TCEA3 – Transcription elongation factor A protein 3 in Homo sapiens [O75764]

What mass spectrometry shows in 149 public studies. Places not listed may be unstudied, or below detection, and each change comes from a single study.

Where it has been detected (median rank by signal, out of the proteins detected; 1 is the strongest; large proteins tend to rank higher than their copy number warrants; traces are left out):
- VL-17A cells [#880 of 6100 (1 study)]
- prostate tumor orthograft (Homo sapiens with Mus musculus) [#990 of 3100 (1 study)]
- D283 Med cells [#1800 of 9600 (1 study)]
- mammary xenograft tumor (Homo sapiens with Mus musculus) [#1700 of 8100 (1 study)]
- VCaP cells [#1800 of 6300 (2 studies, 1500 to 2100)]
- HepG2 cells [#2200 of 7200 (15 studies, middle half 1600 to 2700)]
- Kasumi-1 cells [#1800 of 4500 (1 study)]
- Huh7 cells (Homo sapiens with SARS coronavirus) [#2200 of 6500 (1 study)]
- C3A cells [#1800 of 3400 (1 study)]
- skeletal muscle fibers [#1800 of 3200 (1 study)]
- KYSE-270 cells [#2900 of 8300 (1 study)]
- colorectal tumor [#3200 of 10000 (1 study)]
- prostate cancer organoids [#2800 of 7100 (1 study)]
- RERF-LC-KJ cells [#1900 of 3300 (1 study)]
- pancreas [#2600 of 6200 (3 studies, 1600 to 3100)]
- prostate cancer cells [#3400 of 9600 (1 study)]
- Huh7 cells (Homo sapiens with Severe acute respiratory syndrome coronavirus 2) [#2700 of 5900 (2 studies, 960 to 4400)]
- RH36 cells [#2400 of 4300 (1 study)]
- HFFF-TERT fibroblasts [#3000 of 6900 (2 studies, 2700 to 3400)]
- exocrine pancreas parenchyma [#2800 of 5900 (1 study)]
- hepatocytes [#2600 of 4800 (4 studies, 2400 to 2700)]
- soleus muscle [#2600 of 4700 (2 studies, 1900 to 3200)]
- metastatic pancreatic ductal adenocarcinoma tumor [#3100 of 7000 (1 study)]
- LS180 cells [#4000 of 11000 (1 study)]
- colon mucosa [#2500 of 4200 (1 study)]
- exocrine pancreas [#2900 of 5800 (2 studies, 2500 to 3400)]
- HFFF-TERT fibroblasts (Homo sapiens with Vaccinia virus) [#3300 of 6900 (2 studies, 2900 to 3600)]
- cardiac organoids [#2800 of 5000 (2 studies, 1700 to 3800)]
- midbrain organoids [#3200 of 6300 (1 study)]
- HFFF-TERT fibroblasts (Homo sapiens with human cytomegalovirus) [#3100 of 5800 (1 study)]
- COR-L24 cells [#3900 of 8500 (1 study)]
- skeletal muscle [#2700 of 4000 (2 studies, 1800 to 3500)]
- liver [#3000 of 5200 (10 studies, middle half 2800 to 3200)]
- MCF-7 cells [#3700 of 7600 (4 studies, 2300 to 4600)]
- 22Rv1 cells [#3200 of 5800 (4 studies, 2200 to 4100)]
- colon [#2800 of 4400 (4 studies, 2000 to 3800)]
- RD cells [#3800 of 7700 (2 studies, 2300 to 5300)]
- mesenchymal stem cells [#3400 of 6300 (1 study)]
- MFM223 and MDA-MB-231 cells [#3600 of 6900 (1 study)]
- HepAD38 cells [#2900 of 4400 (1 study)]
- Merkel cell carcinoma xenograft tumor (Homo sapiens with Mus musculus) [#4500 of 11000 (1 study)]
- fibroblasts (Homo sapiens with Murine respirovirus) [#3800 of 7300 (1 study)]
- Huh7 cells (Homo sapiens with MERS coronavirus) [#3700 of 6900 (1 study)]
- fibroblasts [#3900 of 7300 (1 study)]
- head and neck squamous cell carcinoma tumor [#4400 of 9200 (1 study)]
- colorectal cancer organoids [#3600 of 6200 (1 study)]
- T47D cells [#3500 of 5600 (3 studies, 2900 to 3800)]
- lung tumor [#3900 of 6800 (2 studies, 3500 to 4400)]
- naive T cells [#3500 of 5400 (1 study)]
- KM12L4a cells [#3600 of 5600 (1 study)]
- Huh7 cells [#4300 of 7900 (6 studies, 3000 to 5000)]
- esophagus [#3800 of 6000 (1 study)]
- iPSC-derived cardiomyocytes [#4500 of 8500 (2 studies, 2400 to 6700)]
- MDA-MB-231 cells [#4800 of 9300 (4 studies, 1400 to 6300)]
- MEL202 R625G-DEG cells [#4500 of 7900 (1 study)]
- Ewing sarcoma cells [#4300 of 7300 (1 study)]
- lung [#5000 of 9800 (2 studies, 3900 to 6100)]
- cervical squamous cell carcinoma cells [#4100 of 6300 (1 study)]
- HFFF2 cells [#4200 of 6700 (1 study)]
- ovarian tumor [#4900 of 8900 (1 study)]
- SW480 cells [#4700 of 8000 (2 studies, 4600 to 4800)]
- colon goblet cells [#4300 of 6800 (1 study)]
- colorectal adenoma [#4200 of 6300 (2 studies, 3400 to 5100)]
- kidney [#4400 of 6400 (1 study)]
- GP2d cells [#4500 of 6700 (1 study)]
- pancreatic tumor [#5000 of 8200 (2 studies, 4800 to 5300)]
- patient-derived tumoroids [#4600 of 6600 (1 study)]
- kidney tubulointerstitium [#4700 of 6800 (1 study)]
- HCT116 cells [#6200 of 11000 (1 study)]
- HEK293 cells [#5800 of 9500 (2 studies, 4200 to 7500)]
- gastric cancer cell lines [#5200 of 7500 (1 study)]
- SK-MEL-28 cells [#6400 of 11000 (1 study)]
- PC-3 cells [#5600 of 8300 (2 studies, 5000 to 6100)]
- 1321N1 cells [#6600 of 11000 (1 study)]
- HT-29 cells [#6200 of 9400 (2 studies)]

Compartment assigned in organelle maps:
- nucleus [NCI-H1568 cells, NCI-H1975 cells, NCI-H2009 cells]

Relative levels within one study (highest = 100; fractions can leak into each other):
- biliary tract cancer cell lines 100, autonomic ganglia cancer cell lines 96, prostate cancer cell lines 68, liver cancer cell lines 42, down to endometrium cancer cell lines 10
- HCC70 cells 100, HCC1569 cells 74, LCC2 cells 36, HCC1937 cells 24, down to HCC1187 cells 12
- T47D cells 100, HCC1419 cells 56, CAL-51 cells 23, MDA-MB-157 cells 21, down to SUM149PT cells 11
- HCC2157 cells 100, MDA-MB-453 cells 65, MDA-MB-468 cells 46, MDA-MB-231 cells 32, down to HCC1599 cells 17
- hepatocytes 100, Kupffer cells 2
- KYSE-270 cells 100, COR-L24 cells 60, SU.86.86 cells 8, TT cells 1
- HuH-6 cells 100, HepG2 cells 66, HuH-1 cells 35, Huh7 cells 26, down to Hep3B cells 10
- Huh-6 cells 100, HepG2 cells 67, HuH-1 cells 35, Huh7 cells 26, down to Hep3B cells 10

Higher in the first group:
- 3D culture vs 2D culture — human C3A hepatocellular carcinoma cells — 2x (n=3)
- DMAG-17 (3 days) vs untreated — proliferative early-passage human IMR90 lung fibroblasts — 1.6x (n=3)
- day 60 vs day 5 of maturation, wild type — human iPSC-derived cardiomyocytes — 6.3x (n=3)
- day 4 of differentiation vs day 0 iPSCs — human Ff-I01 iPSCs differentiated into hepatocyte-like cells in 2D culture — 2.4x (n=2)
- day 7 of differentiation vs day 0 iPSCs — human Ff-I01 iPSCs differentiated into hepatocyte-like cells in 2D culture — 4.5x (n=3)
- day 9 of differentiation vs day 0 iPSCs — human Ff-I01 iPSCs differentiated into hepatocyte-like cells in 2D culture — 4.4x (n=3)
- day 11 of differentiation vs day 0 iPSCs — human Ff-I01 iPSCs differentiated into hepatocyte-like cells in 2D culture — 8.9x (n=3); this study has 3 more such comparisons
- intrahepatic cholangiocarcinoma on cirrhotic liver vs on normal liver — fresh-frozen tumour tissue from patients with liver or bile duct cancers — 22x (n=8)
- hepatocellular carcinoma vs intrahepatic cholangiocarcinoma on normal liver — fresh-frozen tumour tissue from patients with liver or bile duct cancers — 140x (n=6)
- talazoparib (50 nM, 48 h) vs DMSO — human MEL202 uveal melanoma cells with SF3B1 R625G mutation — 1.4x (n=3)
- talazoparib (50 nM, 48 h) vs DMSO — human MEL202 R625G-DEG (SF3B1 revertant, degron knock-in) uveal melanoma cells — 1.3x (n=2)
- DOT1L inhibitor plus EZH2 inhibitor vs DMSO — human OCI-Ly18 diffuse large B cell lymphoma cells — quantified only in Combination (n=4)
- RMC-7977 (24 h) vs DMSO — human PANC-1 pancreatic cancer cells — 1.9x (n=3)

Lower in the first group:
- osteogenic induction for 14 days vs growth medium (day 0), mock control cells — human ASC/TERT1 adipose-derived mesenchymal stem cells carrying an empty vector — 1.9x (n=3)
- neoplastic parenchyma vs histologically healthy acinar parenchyma — microdissected parenchymal regions of pancreas from pancreatic ductal adenocarcinoma patients — 2.5x (n=9)
- PNPLA3-I148M vs wild-type PNPLA3 — human Hep3B hepatoma cells with endogenous PNPLA3 (HiBiT-tagged) — 1.4x (n=8)
- PNPLA3-I148M vs wild-type PNPLA3, both treated with oleic acid for 16 h — human Hep3B hepatoma cells with endogenous PNPLA3 (HiBiT-tagged) — 1.5x (n=8)
- MERS-CoV infection (24 h) vs mock — human Huh7 hepatoma cells — 1.4x (n=3)
- iPSC 201B7 vs parental dermal fibroblasts — human induced pluripotent stem cells 201B7 vs human dermal fibroblasts HDF1388 in culture — quantified only in Fibroblasts (n=3)
- erdafitinib-resistant vs parental — human JMSU1 bladder cancer cells — 1.7x (n=3)
- liver metastasis vs normal adjacent colon mucosa — liver tissue of patients with metastatic colorectal cancer vs colon tissue of patients with metastatic colorectal cancer — 2x (n=4)
- squamous cell carcinoma vs adenocarcinoma — early-stage non-small cell lung cancer tumours — 1.4x (n=32)
- FGF2 (24 h) vs control — human MCF-7 breast cancer cells — 2.1x (n=3)
- FGF4 (24 h) vs control — human MCF-7 breast cancer cells — 2.2x (n=3)
- long-term estrogen-deprived (LTED) vs parental, both serum-starved and unstimulated — human MCF7 breast cancer cells — quantified only in parental 0 min (n=3)
- long-term estrogen-deprived (LTED) cells in their own estrogen-free medium vs parental cells in normal medium — human MCF7 breast cancer cells — quantified only in parental (n=3)
- long-term estrogen deprivation vs parental regular medium — human MCF7 breast cancer cells — 7.6x (n=3)
- palbociclib (7 days) vs DMSO, in serum-containing medium — human MDA-MB-231 breast cancer cells — 1.6x (n=2)
- palbociclib (7 days) vs DMSO, serum-free medium for the last 24 h — human MDA-MB-231 breast cancer cells — 1.9x (n=3)
- doxycycline-induced EWSR1-FLI1 knockdown vs untreated — human MHH-ES-1 Ewing sarcoma cells with doxycycline-inducible EWSR1-FLI1 shRNA — 4x (n=3)
- compound T (48 h) vs DMSO — human NCI-H660 cells — 1.6x (n=3)
- castration-resistant LNCaP-AI vs hormone-naive LNCaP tumours — orthotopic tumours from human LNCaP prostate cancer cells grown in the prostate of male nude mice — 5.6x (n=3)
- castration-resistant VCaP-CR vs hormone-naive VCaP tumours — orthotopic tumours from human VCaP prostate cancer cells grown in the prostate of male nude mice — 2.4x (n=3)
- STAU1 knockdown vs control — human RD embryonal rhabdomyosarcoma cells — 1.7x (n=3)
- doxycycline-induced EWSR1-FLI1 knockdown vs untreated — human SK-ES-1 Ewing sarcoma cells with doxycycline-inducible EWSR1-FLI1 shRNA — 1.9x (n=3)
- TBXT-inhibiting DARPin D4 vs control DARPin E3_5, both with non-targeting sgRNA — human UM-Chor1 chordoma cells expressing Cas9 — 1.7x (n=3)
- TBXT-inhibiting DARPin D4 vs control DARPin E3_5, both with IGFBP3 knockout — human UM-Chor1 chordoma cells expressing Cas9 — 1.9x (n=3)
- 100 mM ethanol for 48 h vs untreated — human VL-17A cells (HepG2 derivative overexpressing alcohol dehydrogenase and CYP2E1) — 2.6x (n=5)

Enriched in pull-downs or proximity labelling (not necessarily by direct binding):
- mEGFP-SEC22B pull-down vs mEGFP alone pull-down — GFP-Trap pull-downs from lentivirally transduced human HUVECs — quantified only in SEC22B-GFP (n=3)

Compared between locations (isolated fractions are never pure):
- nucleus vs cytosol, resting cells — Homo sapiens CD4+ T cells — 3.5x higher (n=3)
- FOXJ1-positive vs FOXJ1-negative epithelium — laser-microdissected epithelial cells from human fallopian tube lesions and high-grade serous carcinoma — 2.7x lower (n=25)
- hepatic stellate cells vs hepatocytes — Homo sapiens — quantified only in Hepatocytes (n=3)
- liver sinusoidal endothelial cells vs hepatocytes — Homo sapiens — quantified only in Hepatocytes (n=3)
- islets vs exocrine tissue, non-pregnant — Homo sapiens — 2.3x lower (n=6)
- PC3 vs 22RV1 cells, both vehicle controls in full medium — Homo sapiens — quantified only in 22RV1 control (n=2)

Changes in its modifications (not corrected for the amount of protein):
- S115 phosphorylation (O75764): 10% serum (10 min) vs untreated — human cardiac myocytes (HCM) in culture — 1.6x lower (n=4)
- S115 phosphorylation (O75764): MRTX1257 (24 h) vs DMSO — human NCI-H358 lung cancer cells — 1.5x higher (n=4)
- S115 phosphorylation (O75764): long-term estrogen-deprived (LTED) cells in their own estrogen-free medium vs parental cells in normal medium — human MCF7 breast cancer cells — 31x lower (n=3)
- S115 phosphorylation (O75764): 2 µM rosiglitazone vs solvent control — differentiated human SGBS adipocytes at day 12 — 2x higher (n=4)
- S115 phosphorylation (O75764): MRTX1257 (24 h) vs DMSO — human SW837 colorectal cancer cells — 1.9x higher (n=4)
- S115 phosphorylation (O75764): MRTX1257 (72 h) vs DMSO — human SW837 colorectal cancer cells — 1.9x higher (n=4)
- S130 phosphorylation (O75764): vvDD-IL2 vaccinia virus infection vs mock — human PANC-1 pancreatic carcinoma cells — 2.4x higher (n=4)
- S145 phosphorylation (O75764): 10% serum (10 min) vs untreated — human HepG2 cells — 3.3x lower (n=4)